Title: CDC14B (Dual specificity protein phosphatase CDC14B) in Homo sapiens

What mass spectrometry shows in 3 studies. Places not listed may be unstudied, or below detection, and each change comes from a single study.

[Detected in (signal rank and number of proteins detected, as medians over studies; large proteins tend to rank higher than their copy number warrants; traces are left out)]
- cultured cancer cells: no. 4700 of 8300 (1 study)

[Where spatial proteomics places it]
- nucleus: NCI-H2009 cells

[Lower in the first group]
- H9 human embryonic stem cells differentiating into induced neurons by NGN2 induction | day 1 vs day 0 of neuronal differentiation | 1.4× (n=2)
- H9 human embryonic stem cells differentiating into induced neurons by NGN2 induction | day 2 vs day 0 of neuronal differentiation | 1.6× (n=2)
- H9 human embryonic stem cells differentiating into induced neurons by NGN2 induction | day 4 vs day 0 of neuronal differentiation | 1.8× (n=2)
- H9 human embryonic stem cells differentiating into induced neurons by NGN2 induction | day 6 vs day 0 of neuronal differentiation | 1.6× (n=2); this study has 3 more such comparisons